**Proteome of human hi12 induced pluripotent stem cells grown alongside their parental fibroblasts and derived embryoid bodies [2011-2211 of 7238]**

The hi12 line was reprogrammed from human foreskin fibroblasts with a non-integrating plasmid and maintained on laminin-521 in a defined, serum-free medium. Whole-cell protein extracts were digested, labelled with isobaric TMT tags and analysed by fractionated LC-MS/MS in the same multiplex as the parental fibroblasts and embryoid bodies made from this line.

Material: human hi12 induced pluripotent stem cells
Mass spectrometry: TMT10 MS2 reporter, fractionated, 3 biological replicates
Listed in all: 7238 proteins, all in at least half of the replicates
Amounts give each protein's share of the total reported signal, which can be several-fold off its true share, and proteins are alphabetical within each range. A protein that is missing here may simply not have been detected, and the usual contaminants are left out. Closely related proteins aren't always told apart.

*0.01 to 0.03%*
gene_name,protein_name
ABCC1,Multidrug resistance-associated protein 1
ABHD12,Lysophosphatidylserine lipase ABHD12
ACADVL,"Very long-chain specific acyl-CoA dehydrogenase, mitochondrial"
ACAP2,"Arf-GAP with coiled-coil, ANK repeat and PH domain-containing protein 2"
ACY1,Aminoacylase-1
ADK,Adenosine kinase
AFG2A,ATPase family gene 2 protein homolog A
AGPAT5,1-acyl-sn-glycerol-3-phosphate acyltransferase epsilon
AKAP1,"A-kinase anchor protein 1, mitochondrial"
AKAP8L,A-kinase anchor protein 8-like
AQR,RNA helicase aquarius
ARHGAP12,Rho GTPase-activating protein 12
ARIH1,E3 ubiquitin-protein ligase ARIH1
ARMCX4,Armadillo repeat-containing X-linked protein 4
ASS1,Argininosuccinate synthase
ATP2B1,Plasma membrane calcium-transporting ATPase 1
ATP5PB,"ATP synthase peripheral stalk subunit b, mitochondrial"
ATP6V1G1,V-type proton ATPase subunit G 1
B4DLN1,Mitochondrial dicarboxylate carrier
BCR,Breakpoint cluster region protein
BRD7,Bromodomain-containing protein 7
BRD8,Bromodomain-containing protein 8
C18orf32,UPF0729 protein C18orf32
CC2D1B,Coiled-coil and C2 domain-containing protein 1B
CCDC91,Coiled-coil domain-containing protein 91
CDKAL1,Threonylcarbamoyladenosine tRNA methylthiotransferase
CDKN2AIPNL,CDKN2AIP N-terminal-like protein
CEMIP2,Cell surface hyaluronidase CEMIP2
CERT1,Ceramide transfer protein
CHTOP,Chromatin target of PRMT1 protein
CLASP2,CLIP-associating protein 2
CNMD,Leukocyte cell-derived chemotaxin 1
COA7,Cytochrome c oxidase assembly factor 7
COL3A1,Collagen alpha-1(III) chain
CPSF4,Cleavage and polyadenylation specificity factor subunit 4
CRK,Adapter molecule crk
CRKL,Crk-like protein
CSTF2,Cleavage stimulation factor subunit 2
CTPS2,CTP synthase 2
CWC22,Pre-mRNA-splicing factor CWC22 homolog
DCAF7,DDB1- and CUL4-associated factor 7
DHX33,ATP-dependent RNA helicase DHX33
DHX57,Putative ATP-dependent RNA helicase DHX57
DICER1,Endoribonuclease Dicer
DIMT1,Dimethyladenosine transferase
DLGAP4,Disks large-associated protein 4
DLST,"Dihydrolipoyllysine-residue succinyltransferase component of 2-oxoglutarate dehydrogenase complex, mitochondrial"
DMAP1,DNA methyltransferase 1-associated protein 1
DNAAF10,Dynein axonemal assembly factor 10
EDC3,Enhancer of mRNA-decapping protein 3
EIF4ENIF1,Eukaryotic translation initiation factor 4E transporter
EPB41,Protein 4.1
EPHB4,Ephrin type-B receptor 4
ERBIN,Erbin
ESD,S-formylglutathione hydrolase
EXOC8,Exocyst complex component 8
EXOSC1,Exosome complex component CSL4
FBLN1,Fibulin-1
GAK,Cyclin-G-associated kinase
GCLM,Glutamate--cysteine ligase regulatory subunit
GDAP1,Ganglioside-induced differentiation-associated protein 1
GLMN,Glomulin
GMPR2,GMP reductase 2
GNL1,Guanine nucleotide-binding protein-like 1
GNL3L,Guanine nucleotide-binding protein-like 3-like protein
GOLIM4,Golgi integral membrane protein 4
GOLPH3L,Golgi phosphoprotein 3-like
GPM6B,Glycoprotein M6B
GPX4,Phospholipid hydroperoxide glutathione peroxidase GPX4
H1-10,Histone H1.10
HADH,"Hydroxyacyl-coenzyme A dehydrogenase, mitochondrial"
HARS2,"Histidine--tRNA ligase, mitochondrial"
HMGN3,High mobility group nucleosome-binding domain-containing protein 3
HOOK3,Protein Hook homolog 3
HP1BP3,Heterochromatin protein 1-binding protein 3
HPRT1,Hypoxanthine-guanine phosphoribosyltransferase
ISYNA1,Inositol-3-phosphate synthase 1
ITM2C,Integral membrane protein 2C
ITPR2,"Inositol 1,4,5-trisphosphate-gated calcium channel ITPR2"
KIDINS220,Kinase D-interacting substrate of 220 kDa
KIF3A,Kinesin-like protein KIF3A
KIF5A,Kinesin heavy chain isoform 5A
KLC4,Kinesin light chain 4
KMT2D,Histone-lysine N-methyltransferase 2D
LACTB,"Serine beta-lactamase-like protein LACTB, mitochondrial"
LARS2,"Leucine--tRNA ligase, mitochondrial"
LMAN2,Vesicular integral-membrane protein VIP36
LPP,Lipoma-preferred partner
MAP2K3,Dual specificity mitogen-activated protein kinase kinase 3
MARK3,MAP/microtubule affinity-regulating kinase 3
MCM3AP,Germinal-center associated nuclear protein
MESD,LRP chaperone MESD
METAP1,Methionine aminopeptidase 1
MFN2,Mitofusin-2
MIOS,GATOR2 complex protein MIOS
MIX23,Protein MIX23
MORC2,ATPase MORC2
MORF4L2,Mortality factor 4-like protein 2
MPST,3-mercaptopyruvate sulfurtransferase
MRPL1,Large ribosomal subunit protein uL1m
MRPL24,Large ribosomal subunit protein uL24m
MRPL47,Large ribosomal subunit protein uL29m
MRPL58,Large ribosomal subunit protein mL62
MRPS26,Small ribosomal subunit protein mS26
MRPS31,Small ribosomal subunit protein mS31
MRPS7,Small ribosomal subunit protein uS7m
MTAP,S-methyl-5'-thioadenosine phosphorylase
MTCL2,Microtubule cross-linking factor 2
MTHFD2,"Bifunctional methylenetetrahydrofolate dehydrogenase/cyclohydrolase, mitochondrial"
MYG1,MYG1 exonuclease
MYH14,Myosin-14
MYL12A/MYL12B,Myosin regulatory light chain 12A
N4BP1,NEDD4-binding protein 1
NAA25,"N-alpha-acetyltransferase 25, NatB auxiliary subunit"
NBN,Nibrin
NELFB,Negative elongation factor B
NIPSNAP1,Protein NipSnap homolog 1
NOB1,RNA-binding protein NOB1
NUCKS1,Nuclear ubiquitous casein and cyclin-dependent kinase substrate 1
NUP188,Nucleoporin NUP188
NUP35,Nucleoporin NUP35
NXN,Nucleoredoxin
PAK1,Serine/threonine-protein kinase PAK 1
PATL1,Protein PAT1 homolog 1
PBXIP1,Pre-B-cell leukemia transcription factor-interacting protein 1
PCYT2,Ethanolamine-phosphate cytidylyltransferase
PELP1,"Proline-, glutamic acid- and leucine-rich protein 1"
PEPD,Xaa-Pro dipeptidase
PFDN1,Prefoldin subunit 1
PGRMC1,Membrane-associated progesterone receptor component 1
PLPBP,Pyridoxal phosphate homeostasis protein
POGLUT1,Protein O-glucosyltransferase 1
POLR2H,"DNA-directed RNA polymerases I, II, and III subunit RPABC3"
POLRMT,"DNA-directed RNA polymerase, mitochondrial"
PQBP1,Polyglutamine-binding protein 1
PRKAR2A,cAMP-dependent protein kinase type II-alpha regulatory subunit
PRKAR2B,cAMP-dependent protein kinase type II-beta regulatory subunit
PRKCI,Protein kinase C iota type
PRORP,Mitochondrial ribonuclease P catalytic subunit
PRRC1,Protein PRRC1
PSMB1,Proteasome subunit beta type-1
PYCR1,"Pyrroline-5-carboxylate reductase 1, mitochondrial"
QKI,KH domain-containing RNA-binding protein QKI
RABGGTA,Geranylgeranyl transferase type-2 subunit alpha
RAE1,mRNA export factor RAE1
RB1CC1,RB1-inducible coiled-coil protein 1
RBM12B,RNA-binding protein 12B
RBM47,RNA-binding protein 47
RBM5,RNA-binding protein 5
RCC1,Regulator of chromosome condensation
RDH11,Retinol dehydrogenase 11
RECQL5,ATP-dependent DNA helicase Q5
RELCH,RAB11-binding protein RELCH
RHPN2/RHPN2P1,Rhophilin-2
ROBO1,Roundabout homolog 1
RPL32,Large ribosomal subunit protein eL32
RPS23,Small ribosomal subunit protein uS12
RRM2B,Ribonucleoside-diphosphate reductase subunit M2 B
RTF2,Replication termination factor 2
RTKN,Rhotekin
SCYL2,SCY1-like protein 2
SDHB,"Succinate dehydrogenase [ubiquinone] iron-sulfur subunit, mitochondrial"
SEC13,Protein SEC13 homolog
SF3B6,Splicing factor 3B subunit 6
SLC25A1,"Tricarboxylate transport protein, mitochondrial"
SMAP1,Stromal membrane-associated protein 1
SMARCB1,SWI/SNF-related matrix-associated actin-dependent regulator of chromatin subfamily B member 1
SORL1,Sortilin-related receptor
SPDL1,Protein Spindly
SPINT2,Kunitz-type protease inhibitor 2
SPOUT1,28S rRNA (uridine-N(3))-methyltransferase
SPTLC2,Serine palmitoyltransferase 2
SSNA1,Microtubule nucleation factor SSNA1
STK4,Serine/threonine-protein kinase 4
STT3B,Dolichyl-diphosphooligosaccharide--protein glycosyltransferase subunit STT3B
SUCLG2,"Succinate--CoA ligase [GDP-forming] subunit beta, mitochondrial"
SUGP2,SURP and G-patch domain-containing protein 2
TATDN1,Deoxyribonuclease TATDN1
TDRKH,Tudor and KH domain-containing protein
TIMM50,Mitochondrial import inner membrane translocase subunit TIM50
TP53BP2,Apoptosis-stimulating of p53 protein 2
TPD52L2,Tumor protein D54
TRIP10,Thyroid hormone receptor interactor 10
TRMT1L,tRNA (guanine(27)-N(2))-dimethyltransferase
TSFM,"Elongation factor Ts, mitochondrial"
TTF2,Transcription termination factor 2
TTN,Titin
TUBGCP2,Gamma-tubulin complex component 2
UAP1,UDP-N-acetylhexosamine pyrophosphorylase
UBR7,Putative E3 ubiquitin-protein ligase UBR7
UROD,Uroporphyrinogen decarboxylase
VAT1L,Synaptic vesicle membrane protein VAT-1 homolog-like
VCPIP1,Deubiquitinating protein VCPIP1
VPS13C,Intermembrane lipid transfer protein VPS13C
VPS33B,Vacuolar protein sorting-associated protein 33B
VSNL1,Visinin-like protein 1
WASHC5,WASH complex subunit 5
XRCC4,DNA repair protein XRCC4
ZC3H4,Zinc finger CCCH domain-containing protein 4
ZCCHC8,Zinc finger CCHC domain-containing protein 8
ZNF48,Zinc finger protein 48